**pbk (Lymphokine-activated killer T-cell-originated protein kinase homolog), Danio rerio [Q6DHU8]**

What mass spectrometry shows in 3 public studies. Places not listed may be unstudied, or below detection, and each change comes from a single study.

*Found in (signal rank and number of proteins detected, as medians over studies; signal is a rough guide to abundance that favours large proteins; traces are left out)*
embryo; no. 3200 of 5700 (2 studies, 1600 to 4700)
PAC2 cells; no. 4200 of 6400 (1 study)

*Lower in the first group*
zebrafish PAC2 embryonic cell line cultured cells; day 14 (stationary phase) vs day 8 (exponential phase): 4× (n=4)
zebrafish PAC2 embryonic cell line cultured cells; day 28 (late stationary phase) vs day 4 (early exponential phase): 9.2× (n=3)
zebrafish PAC2 embryonic cell line cultured cells; day 18 (early stationary phase) vs day 7 (mid-exponential phase): 7.1× (n=3)